CNNM transmembrane domain-containing protein (SAOUHSC_00854) in Staphylococcus aureus

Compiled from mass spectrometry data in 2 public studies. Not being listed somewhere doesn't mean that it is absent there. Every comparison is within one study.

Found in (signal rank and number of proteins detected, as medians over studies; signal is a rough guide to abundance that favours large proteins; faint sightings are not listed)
• cultured cells  rank 950 of 1400 (1 study)

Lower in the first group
• monensin-resistant mutant 2 vs susceptible parent strain, in Staphylococcus aureus USA300 JE2 strains grown in Mueller-Hinton broth: 1.6x (n=2)
• monensin-resistant mutant 4 vs susceptible parent strain, in Staphylococcus aureus USA300 JE2 strains grown in Mueller-Hinton broth: 1.5x (n=2)